## yhbO – conserved hypothetical protein, Salmonella enterica

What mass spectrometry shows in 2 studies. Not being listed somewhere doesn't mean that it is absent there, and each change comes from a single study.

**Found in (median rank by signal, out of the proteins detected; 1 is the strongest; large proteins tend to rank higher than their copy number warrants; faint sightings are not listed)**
  cultured cells — #720 of 1600 (2 studies, 390 to 1100)

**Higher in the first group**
  1 mM indole vs mock [Salmonella enterica serovar Typhimurium SL1344 cultures grown in LB 0.3 M NaCl for 4 h]: 1.5x (n=4)
  0.25 mM 3-methylindole vs mock [Salmonella enterica serovar Typhimurium SL1344 cultures grown in LB 0.3 M NaCl for 4 h]: 1.4x (n=4)
  1 mM 3-methylindole vs mock [Salmonella enterica serovar Typhimurium SL1344 cultures grown in LB 0.3 M NaCl for 4 h]: 1.8x (n=4)
  1 mM 6-methylindole vs mock [Salmonella enterica serovar Typhimurium SL1344 cultures grown in LB 0.3 M NaCl for 4 h]: 2.3x (n=4)
  1 mM 7-methylindole vs mock [Salmonella enterica serovar Typhimurium SL1344 cultures grown in LB 0.3 M NaCl for 4 h]: 2.3x (n=4)